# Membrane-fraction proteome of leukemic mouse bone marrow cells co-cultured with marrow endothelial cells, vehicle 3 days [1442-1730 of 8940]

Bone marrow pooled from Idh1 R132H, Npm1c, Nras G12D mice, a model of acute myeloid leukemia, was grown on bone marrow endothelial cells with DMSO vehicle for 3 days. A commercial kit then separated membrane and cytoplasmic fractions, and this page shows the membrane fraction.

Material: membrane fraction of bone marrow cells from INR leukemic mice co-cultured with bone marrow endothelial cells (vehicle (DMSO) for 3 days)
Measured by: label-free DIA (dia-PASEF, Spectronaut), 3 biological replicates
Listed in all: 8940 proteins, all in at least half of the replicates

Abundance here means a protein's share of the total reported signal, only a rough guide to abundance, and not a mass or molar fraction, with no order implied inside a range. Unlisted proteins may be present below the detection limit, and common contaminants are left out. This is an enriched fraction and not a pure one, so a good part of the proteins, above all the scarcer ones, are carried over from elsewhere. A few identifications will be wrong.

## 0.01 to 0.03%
Abca1 (Phospholipid-transporting ATPase ABCA1)
Abcb10 (ATP-binding cassette sub-family B member 10, mitochondrial)
Abcf1 (ATP-binding cassette sub-family F member 1)
Abhd17b (Alpha/beta hydrolase domain-containing protein 17B)
Acot2 (Acyl-coenzyme A thioesterase 2, mitochondrial)
Acsf3 (Malonate--CoA ligase ACSF3, mitochondrial)
Acyp1 (Acylphosphatase-1)
Adam15 (Disintegrin and metalloproteinase domain-containing protein 15)
Adck2 (Uncharacterized aarF domain-containing protein kinase 2)
Adgrg1 (Adhesion G-protein coupled receptor G1)
Adss1 (Adenylosuccinate synthetase isozyme 1)
Agk (Acylglycerol kinase, mitochondrial)
Ahsa1 (Activator of 90 kDa heat shock protein ATPase homolog 1)
Alas1 (5-aminolevulinate synthase, non-specific, mitochondrial)
Alg8 (Dolichyl pyrophosphate Glc1Man9GlcNAc2 alpha-1,3-glucosyltransferase)
Ampd2 (AMP deaminase 2)
Ano10 (Anoctamin-10)
Antkmt (Adenine nucleotide translocase lysine N-methyltransferase)
Apex1 (DNA repair nuclease/redox regulator APEX1)
Apool (MICOS complex subunit Mic27)
Arhgap1 (Rho GTPase-activating protein 1)
Arhgap30 (Rho GTPase-activating protein 30)
Arpc5l (Actin-related protein 2/3 complex subunit 5-like protein)
Asah2 (Neutral ceramidase)
Atad1 (Outer mitochondrial transmembrane helix translocase)
Atp11b (Phospholipid-transporting ATPase IF)
Atp2b4 (Plasma membrane calcium-transporting ATPase 4)
Atp5pf (ATP synthase peripheral stalk subunit F6, mitochondrial)
Atp6v1c1 (V-type proton ATPase subunit C 1)
Atp6v1d (V-type proton ATPase subunit D)
Atxn10 (Ataxin-10)
Atxn2l (Ataxin-2-like protein)
Basp1 (Brain acid soluble protein 1)
Baz1b (Tyrosine-protein kinase BAZ1B)
Bloc1s5 (Biogenesis of lysosome-related organelles complex 1 subunit 5)
Bola1 (BolA-like protein 1)
Ca5b (Carbonic anhydrase 5B, mitochondrial)
Camk2d (Calcium/calmodulin-dependent protein kinase type II subunit delta)
Cavin1 (Caveolae-associated protein 1)
Cdc5l (Cell division cycle 5-like protein)
Celf2 (CUGBP Elav-like family member 2)
Cemip2 (Cell surface hyaluronidase)
Cept1 (Choline/ethanolaminephosphotransferase 1)
Chp1 (Calcineurin B homologous protein 1)
Chsy1 (Chondroitin sulfate synthase 1)
Clcc1 (Chloride channel CLIC-like protein 1)
Cln5 (Bis(monoacylglycero)phosphate synthase CLN5)
Cmas (N-acylneuraminate cytidylyltransferase)
Cnbp (CCHC-type zinc finger nucleic acid binding protein)
Col4a2 (Collagen alpha-2(IV) chain)
Coq5 (2-methoxy-6-polyprenyl-1,4-benzoquinol methylase, mitochondrial)
Cox20 (Cytochrome c oxidase assembly protein COX20, mitochondrial)
Cox5b (Cytochrome c oxidase subunit 5B, mitochondrial)
Cox7a2 (Cytochrome c oxidase subunit 7A2, mitochondrial)
Cpq (Carboxypeptidase Q)
Crmp1 (Dihydropyrimidinase-related protein 1)
Crot (Peroxisomal carnitine O-octanoyltransferase)
Csrp1 (Cysteine and glycine-rich protein 1)
Cstb (Cystatin-B)
Ctnnb1 (Catenin beta-1)
Ctsc (Dipeptidyl peptidase 1)
Cyb5b (Cytochrome b5 type B)
Cyfip1 (Cytoplasmic FMR1-interacting protein 1)
Ddx42 (ATP-dependent RNA helicase DDX42)
Degs1 (Sphingolipid delta(4)-desaturase DES1)
Dhrs4 (Dehydrogenase/reductase SDR family member 4)
Dnajc5 (DnaJ homolog subfamily C member 5)
Dnajc8 (DnaJ homolog subfamily C member 8)
Dnm1l (Dynamin-1-like protein)
Dpp7 (Dipeptidyl peptidase 2)
Dut (Deoxyuridine 5'-triphosphate nucleotidohydrolase)
Dync1li1 (Cytoplasmic dynein 1 light intermediate chain 1)
Echdc1 (Ethylmalonyl-CoA decarboxylase)
Eef1b (Elongation factor 1-beta)
Eftud2 (116 kDa U5 small nuclear ribonucleoprotein component)
Ehd2 (EH domain-containing protein 2)
Eif4g2 (Eukaryotic translation initiation factor 4 gamma 2)
Emc6 (ER membrane protein complex subunit 6)
Enpp4 (Bis(5'-adenosyl)-triphosphatase enpp4)
Eprs1 (Bifunctional glutamate/proline--tRNA ligase)
Ercc4 (DNA repair endonuclease XPF)
Ext2 (Exostosin-2)
F11r (Junctional adhesion molecule A)
Fads3 (Fatty acid desaturase 3)
Fkbp1a (Peptidyl-prolyl cis-trans isomerase FKBP1A)
Fkbp1b (Peptidyl-prolyl cis-trans isomerase FKBP1B)
Fkbp9 (Peptidyl-prolyl cis-trans isomerase FKBP9)
Fubp1 (Far upstream element-binding protein 1)
Fundc1 (FUN14 domain-containing protein 1)
Gde1 (Glycerophosphodiester phosphodiesterase 1)
Golph3 (Golgi phosphoprotein 3)
Grk2 (Beta-adrenergic receptor kinase 1)
Gsdmd (Gasdermin-D)
Hdac2 (Histone deacetylase 2)
Hmgb2 (High mobility group protein B2)
Hpcal1 (Hippocalcin-like protein 1)
Hsd3b7 (3 beta-hydroxysteroid dehydrogenase type 7)
Huwe1 (E3 ubiquitin-protein ligase HUWE1)
Ilf2 (Interleukin enhancer-binding factor 2)
Ilvbl (2-hydroxyacyl-CoA lyase 2)
Impa1 (Inositol monophosphatase 1)
Impa2 (Inositol monophosphatase 2)
Ipo7 (Importin-7)
Iqgap2 (Ras GTPase-activating-like protein IQGAP2)
Itprip (Inositol 1,4,5-trisphosphate receptor-interacting protein)
Kdsr (3-ketodihydrosphingosine reductase)
Kiaa2013 (Uncharacterized protein KIAA2013)
Lamtor2 (Ragulator complex protein LAMTOR2)
Ldah (Lipid droplet-associated hydrolase)
Lemd2 (LEM domain-containing protein 2)
Lig1 (DNA ligase 1)
Lpcat4 (Lysophospholipid acyltransferase LPCAT4)
Lrp1 (Prolow-density lipoprotein receptor-related protein 1)
Lrrc47 (Leucine-rich repeat-containing protein 47)
Lsm4 (U6 snRNA-associated Sm-like protein LSm4)
Macrod1 (ADP-ribose glycohydrolase MACROD1)
Man1a2 (Mannosyl-oligosaccharide 1,2-alpha-mannosidase IB)
Marcksl1 (MARCKS-related protein)
Mat2a (S-adenosylmethionine synthase isoform type-2)
Matr3 (Matrin-3)
Mcts1 (Malignant T-cell-amplified sequence 1)
Mgat2 (Alpha-1,6-mannosyl-glycoprotein 2-beta-N-acetylglucosaminyltransferase)
Mia2 (Melanoma inhibitory activity protein 2)
Minpp1 (Multiple inositol polyphosphate phosphatase 1)
Mmab (Corrinoid adenosyltransferase MMAB)
Mrpl21 (Large ribosomal subunit protein bL21m)
Mrps22 (Small ribosomal subunit protein mS22)
Mrps27 (Small ribosomal subunit protein mS27)
Mrps9 (Small ribosomal subunit protein uS9m)
Mta2 (Metastasis-associated protein MTA2)
Mthfd1 (C-1-tetrahydrofolate synthase, cytoplasmic)
Mthfd2 (Bifunctional methylenetetrahydrofolate dehydrogenase/cyclohydrolase, mitochondrial)
Muc13 (Mucin-13)
Myh14 (Myosin-14)
Naca (Nascent polypeptide-associated complex subunit alpha, muscle-specific form)
Nadk2 (NAD kinase 2, mitochondrial)
Nampt (Nicotinamide phosphoribosyltransferase)
Nat10 (RNA cytidine acetyltransferase)
Ncapd2 (Condensin complex subunit 1)
Ndufa5 (NADH dehydrogenase [ubiquinone] 1 alpha subcomplex subunit 5)
Ndufaf3 (NADH dehydrogenase [ubiquinone] 1 alpha subcomplex assembly factor 3)
Ndufaf7 (Protein arginine methyltransferase NDUFAF7, mitochondrial)
Nectin2 (Nectin-2)
Nectin4 (Nectin-4)
Nif3l1 (NIF3-like protein 1)
Nipsnap1 (Protein NipSnap homolog 1)
Nme4 (Nucleoside diphosphate kinase, mitochondrial)
Npepps (Puromycin-sensitive aminopeptidase)
Nucb1 (Nucleobindin-1)
Nudcd3 (NudC domain-containing protein 3)
Nudt7 (Peroxisomal coenzyme A diphosphatase NUDT7)
Nup133 (Nuclear pore complex protein Nup133)
Nup160 (Nuclear pore complex protein Nup160)
Nup54 (Nuclear pore complex protein Nup54)
Ormdl2 (ORM1-like protein 2)
Otub1 (Ubiquitin thioesterase OTUB1)
Oxsm (3-oxoacyl-[acyl-carrier-protein] synthase, mitochondrial)
P4ha2 (Prolyl 4-hydroxylase subunit alpha-2)
Pacs1 (Phosphofurin acidic cluster sorting protein 1)
Pafah1b1 (Platelet-activating factor acetylhydrolase IB subunit beta)
Palm (Paralemmin-1)
Parvg (Gamma-parvin)
Pbxip1 (Pre-B-cell leukemia transcription factor-interacting protein 1)
Pcmt1 (Protein-L-isoaspartate(D-aspartate) O-methyltransferase)
Pdap1 (28 kDa heat- and acid-stable phosphoprotein)
Pdcd6 (Programmed cell death protein 6)
Pde2a (cGMP-dependent 3',5'-cyclic phosphodiesterase)
Pdk3 ([Pyruvate dehydrogenase (acetyl-transferring)] kinase isozyme 3, mitochondrial)
Peds1 (Plasmanylethanolamine desaturase 1)
Pfas (Phosphoribosylformylglycinamidine synthase)
Pfkm (ATP-dependent 6-phosphofructokinase, muscle type)
Pgs1 (CDP-diacylglycerol--glycerol-3-phosphate 3-phosphatidyltransferase, mitochondrial)
Pigu (GPI-anchor transamidase component PIGU)
Pitpnb (Phosphatidylinositol transfer protein beta isoform)
Pla2g4a (Cytosolic phospholipase A2)
Plpbp (Pyridoxal phosphate homeostasis protein)
Plxnb2 (Plexin-B2)
Pnpt1 (Polyribonucleotide nucleotidyltransferase 1, mitochondrial)
Pofut1 (GDP-fucose protein O-fucosyltransferase 1)
Pon2 (Serum paraoxonase/arylesterase 2)
Ppic (Peptidyl-prolyl cis-trans isomerase C)
Ppox (Protoporphyrinogen oxidase)
Ppp1r7 (Protein phosphatase 1 regulatory subunit 7)
Prmt1 (Protein arginine N-methyltransferase 1)
Prpf31 (U4/U6 small nuclear ribonucleoprotein Prp31)
Prrc1 (Protein PRRC1)
Psmd8 (26S proteasome non-ATPase regulatory subunit 8)
Ptgr1 (Prostaglandin reductase 1)
Ptpa (Serine/threonine-protein phosphatase 2A activator)
Qdpr (Dihydropteridine reductase)
Qpctl (Glutaminyl-peptide cyclotransferase-like protein)
Rab3gap1 (Rab3 GTPase-activating protein catalytic subunit)
Rad50 (DNA repair protein RAD50)
Ranbp1 (Ran-specific GTPase-activating protein)
Rasal3 (RAS protein activator like-3)
Retreg2 (Reticulophagy regulator 2)
Retreg3 (Reticulophagy regulator 3)
Rnf20 (E3 ubiquitin-protein ligase BRE1A)
Rnmt (mRNA cap guanine-N(7) methyltransferase)
Rpa1 (Replication protein A 70 kDa DNA-binding subunit)
Rpa2 (Replication protein A 32 kDa subunit)
Rpl26 (Large ribosomal subunit protein uL24)
Rpl27a (Large ribosomal subunit protein uL15)
Rpl32 (Large ribosomal subunit protein eL32)
Rps10 (Small ribosomal subunit protein eS10)
Rps20 (Small ribosomal subunit protein uS10)
Rps4x (Small ribosomal subunit protein eS4)
Rragc (Ras-related GTP-binding protein C)
Rsu1 (Ras suppressor protein 1)
Samhd1 (Deoxynucleoside triphosphate triphosphohydrolase SAMHD1)
Sars1 (Serine--tRNA ligase, cytoplasmic)
Sars2 (Serine--tRNA ligase, mitochondrial)
Sart3 (Spliceosome associated factor 3, U4/U6 recycling protein)
Scamp4 (Secretory carrier-associated membrane protein 4)
Sec62 (Translocation protein SEC62)
Selenos (Selenoprotein S)
Sepsecs (O-phosphoseryl-tRNA(Sec) selenium transferase)
Septin1 (Septin-1)
Serinc3 (Serine incorporator 3)
Sfpq (Splicing factor, proline- and glutamine-rich)
Sgpp1 (Sphingosine-1-phosphate phosphatase 1)
Shmt1 (Serine hydroxymethyltransferase, cytosolic)
Siae (Sialate O-acetylesterase)
Slc25a23 (Mitochondrial adenyl nucleotide antiporter SLC25A23)
Slc25a51 (Mitochondrial nicotinamide adenine dinucleotide transporter SLC25A51)
Slmap (Sarcolemmal membrane-associated protein)
Smad1 (Mothers against decapentaplegic homolog 1)
Smarca4 (SWI/SNF-related matrix-associated actin-dependent regulator of chromatin subfamily A member 4)
Smc4 (Structural maintenance of chromosomes protein 4)
Snrnp200 (U5 small nuclear ribonucleoprotein 200 kDa helicase)
Snrpf (Small nuclear ribonucleoprotein F)
Snx5 (Sorting nexin-5)
Sord (Sorbitol dehydrogenase)
Sorl1 (Sortilin-related receptor)
Spag7 (Sperm-associated antigen 7)
Spns1 (Protein spinster homolog 1)
Sri (Sorcin)
Srrm1 (Serine/arginine repetitive matrix protein 1)
Ssbp1 (Single-stranded DNA-binding protein, mitochondrial)
Stat3 (Signal transducer and activator of transcription 3)
Stk26 (Serine/threonine-protein kinase 26)
Strap (Serine-threonine kinase receptor-associated protein)
Stx18 (Syntaxin-18)
Stxbp2 (Syntaxin-binding protein 2)
Stxbp5 (Syntaxin-binding protein 5)
Sugt1 (Protein SGT1 homolog)
Sumo1 (Small ubiquitin-related modifier 1)
Supt16h (FACT complex subunit SPT16)
Supv3l1 (ATP-dependent RNA helicase SUPV3L1, mitochondrial)
Thoc2 (THO complex subunit 2)
Thrap3 (Thyroid hormone receptor-associated protein 3)
Timm17b (Mitochondrial import inner membrane translocase subunit Tim17-B)
Timm23 (Mitochondrial import inner membrane translocase subunit Tim23)
Tln2 (Talin-2)
Tm7sf3 (Transmembrane 7 superfamily member 3)
Tm9sf1 (Transmembrane 9 superfamily member 1)
Tmed1 (Transmembrane emp24 domain-containing protein 1)
Tmem19 (Transmembrane protein 19)
Tmem87a (Transmembrane protein 87A)
Tmod3 (Tropomodulin-3)
Tpp2 (Tripeptidyl-peptidase 2)
Tpr (Nucleoprotein TPR)
Tpt1 (Translationally-controlled tumor protein)
Trmt2a (tRNA (uracil-5-)-methyltransferase homolog A)
Trnt1 (CCA tRNA nucleotidyltransferase 1, mitochondrial)
Trpv2 (Transient receptor potential cation channel subfamily V member 2)
Tspan14 (Tetraspanin-14)
Twf2 (Twinfilin-2)
Txndc15 (Thioredoxin domain-containing protein 15)
Txnrd2 (Thioredoxin reductase 2, mitochondrial)
U2surp (U2 snRNP-associated SURP motif-containing protein)
Uba2 (SUMO-activating enzyme subunit 2)
Ube2j1 (Ubiquitin-conjugating enzyme E2 J1)
Ube2k (Ubiquitin-conjugating enzyme E2 K)
Uchl5 (Ubiquitin carboxyl-terminal hydrolase isozyme L5)
Ufc1 (Ubiquitin-fold modifier-conjugating enzyme 1)
Unc93b1 (Protein unc-93 homolog B1)
Uqcr10 (Cytochrome b-c1 complex subunit 9)
Vamp7 (Vesicle-associated membrane protein 7)
Vav1 (Proto-oncogene vav)
Vps26b (Vacuolar protein sorting-associated protein 26B)
Vta1 (Vacuolar protein sorting-associated protein VTA1 homolog)
Wbp2 (WW domain-binding protein 2)
Wls (Protein wntless homolog)
Xpo4 (Exportin-4)
Xpo5 (Exportin-5)
Yars2 (Tyrosine--tRNA ligase, mitochondrial)
Ybx3 (Y-box-binding protein 3)
Znf207 (BUB3-interacting and GLEBS motif-containing protein ZNF207)